TNC, Tenascin in Macaca mulatta

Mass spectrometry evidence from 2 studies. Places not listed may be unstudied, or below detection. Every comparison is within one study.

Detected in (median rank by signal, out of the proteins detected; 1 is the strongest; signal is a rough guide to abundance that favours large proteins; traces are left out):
• cecum  #140 of 6500 (1 study)
• stomach  #670 of 6600 (1 study)
• hippocampus  #640 of 5800 (1 study)
• facial skin  #690 of 3400 (1 study)
• superior temporal gyrus  #940 of 6000 (1 study)
• lung  #990 of 6200 (1 study)
• supramarginal gyrus  #1200 of 6200 (1 study)
• kidney  #1800 of 5900 (1 study)
• ileocecum  #1800 of 5300 (1 study)
• liver  #1900 of 4900 (1 study)
• duodenum  #4000 of 5900 (1 study)

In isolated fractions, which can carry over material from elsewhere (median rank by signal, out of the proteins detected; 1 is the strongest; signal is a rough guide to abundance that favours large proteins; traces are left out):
• amniotic fluid, depleted of abundant proteins  #170 of 1300 (1 study)

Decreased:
• albumin-depleted amniotic fluid from pregnant rhesus macaques; gestation day 110 vs day 85: 2.1× (n=7)
• albumin-depleted amniotic fluid from pregnant rhesus macaques; gestation day 135 vs day 85: 1.9× (n=7)
• superior temporal gyrus of the brain of female rhesus macaques; elderly (23-27 years) vs juvenile (3 years): 2.6× (n=4)